Title: Vps29 – Vacuolar protein sorting-associated protein 29, Drosophila melanogaster [Q9VPX5]

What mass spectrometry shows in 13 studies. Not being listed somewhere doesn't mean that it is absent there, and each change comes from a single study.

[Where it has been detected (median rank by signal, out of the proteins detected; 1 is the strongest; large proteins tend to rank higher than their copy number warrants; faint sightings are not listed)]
S2R+ cells: no. 1000 of 4200 (1 study)
head: no. 1200 of 5300 (3 studies, 370 to 1400)
prepupa: no. 1500 of 6900 (1 study)
S2 cells: no. 760 of 1400 (1 study)
S2 cells (Drosophila melanogaster with Cricket paralysis virus): no. 790 of 1400 (1 study)
larva: no. 2000 of 5100 (2 studies, 1200 to 2800)
testis: no. 2100 of 5700 (1 study)

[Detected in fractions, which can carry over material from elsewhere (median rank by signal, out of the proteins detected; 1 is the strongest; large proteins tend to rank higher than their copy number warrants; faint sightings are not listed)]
L2-4 cells, cytoplasm: no. 410 of 3300 (1 study)
L2-4 cells, membranes: no. 660 of 3900 (1 study)
Kc167 cells, nucleus: no. 700 of 3600 (1 study)
L2-4 cells, soluble nuclear extract: no. 810 of 3800 (1 study)
L2-4 cells, chromatin: no. 850 of 3400 (1 study)
S2 cells, lipid droplets: no. 1200 of 4100 (1 study)

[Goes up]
P. entomophila infection (16 h) vs uninfected — dissected guts of adult female Drosophila melanogaster — 2.1x (n=5)

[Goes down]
salm knockdown vs wild type — indirect flight muscles of adult Drosophila melanogaster — 1.5x (n=2)

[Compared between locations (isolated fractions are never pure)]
jump muscle vs flight muscle — Drosophila melanogaster — 1.8x lower (n=2)